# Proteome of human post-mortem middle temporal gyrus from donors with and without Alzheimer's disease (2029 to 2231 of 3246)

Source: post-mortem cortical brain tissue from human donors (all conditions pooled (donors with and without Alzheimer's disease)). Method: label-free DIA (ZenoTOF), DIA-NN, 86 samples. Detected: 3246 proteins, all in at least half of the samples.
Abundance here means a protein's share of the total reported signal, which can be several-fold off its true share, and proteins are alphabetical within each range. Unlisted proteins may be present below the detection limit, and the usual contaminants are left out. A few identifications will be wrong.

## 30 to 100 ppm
sn-1-specific diacylglycerol lipase ABHD11 (ABHD11); Short-chain specific acyl-CoA dehydrogenase, mitochondrial (ACADS); Peroxisomal acyl-coenzyme A oxidase 1 (ACOX1); Adhesion G protein-coupled receptor L1 (ADGRL1); Arf-GAP with GTPase, ANK repeat and PH domain-containing protein 1 (AGAP1); A-kinase anchor protein 10, mitochondrial (AKAP10); A-kinase anchor protein 5 (AKAP5); Aldehyde dehydrogenase family 3 member A2 (ALDH3A2); THO complex subunit 4 (ALYREF); Rabankyrin-5 (ANKFY1); Acylamino-acid-releasing enzyme (APEH); DNA repair nuclease/redox regulator APEX1 (APEX1); MICOS complex subunit MIC27 (APOOL); DCC-interacting protein 13-beta (APPL2); ADP-ribosylation factor GTPase-activating protein 2 (ARFGAP2); Rho GTPase-activating protein 39 (ARHGAP39); Arf-GAP with SH3 domain, ANK repeat and PH domain-containing protein 1 (ASAP1); Tether containing UBX domain for GLUT4 (ASPSCR1); Plasma membrane calcium-transporting ATPase 3 (ATP2B3); Ataxin-10 (ATXN10); BAG family molecular chaperone regulator 3 (BAG3); Basal cell adhesion molecule (BCAM); Branched-chain-amino-acid aminotransferase, cytosolic (BCAT1); Mitotic checkpoint protein BUB3 (BUB3).
Carbonic anhydrase 1 (CA1); Calcium-binding protein 39-like (CAB39L); Voltage-dependent L-type calcium channel subunit beta-1 (CACNB1); Calbindin (CALB1); Calcium-binding and coiled-coil domain-containing protein 1 (CALCOCO1); Calcium/calmodulin-dependent protein kinase type 1 (CAMK1); Calcyphosin (CAPS); Catalase (CAT); Cystathionine beta-synthase (CBS); Cell cycle and apoptosis regulator protein 2 (CCAR2); Coiled-coil domain-containing protein 22 (CCDC22); Cyclin-Y (CCNY); Cdc42 effector protein 1 (CDC42EP1); CUGBP Elav-like family member 1 (CELF1); Centromere protein V (CENPV); Neural cell adhesion molecule L1-like protein (CHL1); Charged multivesicular body protein 6 (CHMP6); N-chimaerin (CHN1); Chloride intracellular channel protein 1 (CLIC1); Bifunctional coenzyme A synthase (COASY); Collagen alpha-1(IV) chain (COL4A1); Coatomer subunit epsilon (COPE); Ubiquinone biosynthesis protein COQ9, mitochondrial (COQ9); Coronin-7 (CORO7).
Carboxypeptidase E (CPE); Cytoplasmic polyadenylation element-binding protein 2 (CPEB2); Copine-4 (CPNE4); Copine-7 (CPNE7); Carnitine O-palmitoyltransferase 2, mitochondrial (CPT2); Adapter molecule crk (CRK); Casein kinase I isoform alpha (CSNK1A1); Cullin-4B (CUL4B); Ubiquitin carboxyl-terminal hydrolase CYLD (CYLD); CYFIP-related Rac1 interactor A (CYRIA); Protein DEK (DEK); DNA fragmentation factor subunit alpha (DFFA); ATP-dependent RNA helicase DHX30 (DHX30); Diablo IAP-binding mitochondrial protein (DIABLO); Dickkopf-related protein 3 (DKK3); Disks large-associated protein 3 (DLGAP3); Deoxyuridine 5'-triphosphate nucleotidohydrolase, mitochondrial (DUT); Nondiscriminating glutamyl-tRNA synthetase EARS2, mitochondrial (EARS2); Early endosome antigen 1 (EEA1); Eukaryotic translation initiation factor 1 (EIF1); Eukaryotic translation initiation factor 3 subunit D (EIF3D); Eukaryotic translation initiation factor 3 subunit H (EIF3H); Eukaryotic translation initiation factor 3 subunit L (EIF3L); EARP and GARP complex-interacting protein 1 (EIPR1).
RNA-binding protein EWS (EWSR1); Exocyst complex component 2 (EXOC2); Exocyst complex component 6B (EXOC6B); Protein FAM136A (FAM136A); Protein FAM171A2 (FAM171A2); Fibroblast growth factor 1 (FGF1); Mitochondrial fission 1 protein (FIS1); Ketosamine-3-kinase (FN3KRP); FXYD domain-containing ion transport regulator 6 (FXYD6); Gamma-aminobutyric acid type B receptor subunit 2 (GABBR2); Lysosomal acid glucosylceramidase (GBA1); Golgi to ER traffic protein 4 homolog (GET4); Glutathione hydrolase 7 (GGT7); Glia maturation factor gamma (GMFG); GMP synthase [glutamine-hydrolyzing] (GMPS); Glypican-1 (GPC1); Transmembrane glycoprotein NMB (GPNMB); GrpE protein homolog 1, mitochondrial (GRPEL1); Heterogeneous nuclear ribonucleoprotein A/B (HNRNPAB); Heterogeneous nuclear ribonucleoprotein F (HNRNPF); Inactive hydroxysteroid dehydrogenase-like protein 1 (HSDL1); Heat shock protein beta-6 (HSPB6); Immunoglobulin heavy constant mu (IGHM); Scaffold protein ILK (ILK).
Importin-7 (IPO7); IQ motif and SEC7 domain-containing protein 2 (IQSEC2); Inositol-tetrakisphosphate 1-kinase (ITPK1); Katanin p60 ATPase-containing subunit A-like 1 (KATNAL1); Kinesin-like protein KIF3B (KIF3B); Importin subunit alpha-3 (KPNA4); Importin subunit alpha-7 (KPNA6); LIM domain kinase 1 (LIMK1); Protein lin-7 homolog C (LIN7C); Lamin-B1 (LMNB1); LYR motif-containing protein 9 (LYRM9); Methionine adenosyltransferase 2 subunit beta (MAT2B); Cell surface glycoprotein MUC18 (MCAM); Methylmalonyl-CoA epimerase, mitochondrial (MCEE); MOB kinase activator 2 (MOB2); Mitochondrial pyruvate carrier 2 (MPC2); Small ribosomal subunit protein mS25 (MRPS25); Small ribosomal subunit protein mS34 (MRPS34); Mitochondrial carrier homolog 1 (MTCH1); Mitochondrial fission regulator 1-like (MTFR1L); Phosphatidylinositol-3,5-bisphosphate 3-phosphatase MTMR2 (MTMR2); Protein MTSS 2 (MTSS2); N-acyl-phosphatidylethanolamine-hydrolyzing phospholipase D (NAPEPLD); Nuclear receptor coactivator 7 (NCOA7).
E3 ubiquitin-protein ligase NEDD4-like (NEDD4L); Neurofibromin (NF1); Nischarin (NISCH); Omega-amidase NIT2 (NIT2); Glycylpeptide N-tetradecanoyltransferase 1 (NMT1); Nucleolar protein 56 (NOP56); RNA-binding protein Nova-1 (NOVA1); U8 snoRNA-decapping enzyme (NUDT16); Diphosphoinositol polyphosphate phosphohydrolase 2 (NUDT4); ADP-ribose pyrophosphatase, mitochondrial (NUDT9); Nuclear mitotic apparatus protein 1 (NUMA1); P2X purinoceptor 7 (P2RX7); 3-phosphoinositide-dependent protein kinase 1 (PDPK1); Xaa-Pro dipeptidase (PEPD); PiggyBac transposable element-derived protein 5 (PGBD5); Phosphatidylinositol 4-kinase alpha (PI4KA); PI-PLC X domain-containing protein 3 (PLCXD3); Pleckstrin homology domain-containing family B member 1 (PLEKHB1); Mitochondrial-processing peptidase subunit beta (PMPCB); Peptidyl-prolyl cis-trans isomerase H (PPIH); Protein phosphatase 1 regulatory subunit 21 (PPP1R21); Prolyl endopeptidase (PREP); Protein arginine N-methyltransferase 1 (PRMT1); Proline dehydrogenase 1, mitochondrial (PRODH).
Phosphoribosyl pyrophosphate synthase-associated protein 1 (PRPSAP1); Proline-rich transmembrane protein 3 (PRRT3); Protein prune homolog 2 (PRUNE2); Prostamide/prostaglandin F synthase (PRXL2B); 26S proteasome non-ATPase regulatory subunit 5 (PSMD5); 26S proteasome non-ATPase regulatory subunit 8 (PSMD8); Small ribosomal subunit protein mS39 (PTCD3); Prostaglandin reductase 2 (PTGR2); Receptor-type tyrosine-protein phosphatase-like N (PTPRN); Receptor-type tyrosine-protein phosphatase T (PTPRT); Glutamine--tRNA ligase (QARS1); Ras-related protein Rab-39B (RAB39B); Ras-related protein Rab-9A (RAB9A); Rab GTPase-activating protein 1 (RABGAP1); Rab5 GDP/GTP exchange factor (RABGEF1); RasGAP-activating-like protein 1 (RASAL1); RNA-binding protein 3 (RBM3); Rabenosyn-5 (RBSN); Receptor expression-enhancing protein 2 (REEP2); Riboflavin kinase (RFK); Chaperone Ric-8A (RIC8A); RNA-binding protein RO60 (RO60); Replication protein A 32 kDa subunit (RPA2); Large ribosomal subunit protein eL43 (RPL37A).
Lysosome membrane protein 2 (SCARB2); Secretogranin-3 (SCG3); SH2B adapter protein 1 (SH2B1); SH3 domain-containing kinase-binding protein 1 (SH3KBP1); SHC-transforming protein 3 (SHC3); Vesicular inhibitory amino acid transporter (SLC32A1); Sodium-driven chloride bicarbonate exchanger (SLC4A10); U1 small nuclear ribonucleoprotein 70 kDa (SNRNP70); SPARC-like protein 1 (SPARCL1); Syntaxin-binding protein 3 (STXBP3); Activated RNA polymerase II transcriptional coactivator p15 (SUB1); Switch-associated protein 70 (SWAP70); Synaptotagmin-3 (SYT3); Translational activator of cytochrome c oxidase 1 (TACO1); Threonine--tRNA ligase 1, cytoplasmic (TARS1); TBC1 domain family member 10B (TBC1D10B); TBC1 domain family member 17 (TBC1D17); Tubulin-specific chaperone A (TBCA); Triokinase/FMN cyclase (TKFC); Protein TMED8 (TMED8); Tenascin (TNC); Transportin-3 (TNPO3); DNA topoisomerase 1 (TOP1); Nucleoprotein TPR (TPR).
E3 ubiquitin/ISG15 ligase TRIM25 (TRIM25); E3 ubiquitin-protein ligase TRIM36 (TRIM36); CCA tRNA nucleotidyltransferase 1, mitochondrial (TRNT1); Tetratricopeptide repeat protein 7B (TTC7B); Splicing factor U2AF 35 kDa subunit (U2AF1); Splicing factor U2AF 65 kDa subunit (U2AF2); Ubiquitin-conjugating enzyme E2 R2 (UBE2R2); Protein VAC14 homolog (VAC14); Intermembrane lipid transfer protein VPS13C (VPS13C); Vacuolar protein-sorting-associated protein 25 (VPS25); Vacuolar protein sorting-associated protein 28 homolog (VPS28).